**ATP2A3 (Calcium-transporting ATPase), Bos taurus**

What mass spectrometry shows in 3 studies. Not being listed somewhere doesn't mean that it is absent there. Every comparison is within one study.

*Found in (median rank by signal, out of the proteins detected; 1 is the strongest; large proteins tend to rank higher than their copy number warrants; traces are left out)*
skeletal muscle | no. 250 of 940 (1 study)
peripheral blood lymphocytes | no. 630 of 1900 (1 study)
submandibular gland | no. 1200 of 3100 (1 study)